# Gallus gallus COMMD1 COMM domain-containing protein 1

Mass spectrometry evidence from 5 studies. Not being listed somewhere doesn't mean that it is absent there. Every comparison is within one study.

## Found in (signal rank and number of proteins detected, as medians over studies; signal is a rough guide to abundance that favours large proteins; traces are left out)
- embryonic fibroblasts — no. 1500 of 2300 (1 study)
- liver — no. 2500 of 5300 (1 study)
- DT40 cells — no. 2900 of 6100 (1 study)
- brain — no. 3000 of 6300 (1 study)
- chondrogenic micromass culture — no. 3600 of 5900 (1 study)

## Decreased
- chondrogenic micromass cultures from chicken embryonic limb bud chondroprogenitor cells | day 6 vs day 1 of chondrogenic culture | 2.3-fold (n=3)